## prkar1aa, cAMP-dependent protein kinase type I-alpha regulatory subunit in Danio rerio [Q5I0F6]

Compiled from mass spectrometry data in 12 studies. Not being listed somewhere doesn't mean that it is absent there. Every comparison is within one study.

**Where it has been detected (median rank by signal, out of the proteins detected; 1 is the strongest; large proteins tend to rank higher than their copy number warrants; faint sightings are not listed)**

- liver — rank 770 of 5200 (1 study)
- atrium — rank 890 of 5300 (1 study)
- ventricle — rank 940 of 5000 (1 study)
- PAC2 cells — rank 1300 of 6400 (1 study)
- retina — rank 600 of 1300 (1 study)
- larva — rank 1100 of 3700 (2 studies, 820 to 1300)
- eye — rank 1100 of 2700 (1 study)
- embryo — rank 1900 of 7700 (1 study)
- testis — rank 720 of 1100 (1 study)
- endothelial cells — rank 1100 of 2000 (1 study)
- larval trunk — rank 2300 of 5700 (1 study)
- sperm — rank 3000 of 4700 (1 study)

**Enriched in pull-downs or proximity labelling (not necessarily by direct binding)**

- BONCAT (DBCO-agarose click) pull-downs from whole zebrafish larvae; AHA-labeled (4 mM, 48 h) vs unlabeled control: 10× (n=3)
- BONCAT (DBCO-agarose click) pull-downs from whole zebrafish larvae; AHA-labeled (12 h, day) vs unlabeled control: quantified only in AHA day (n=3)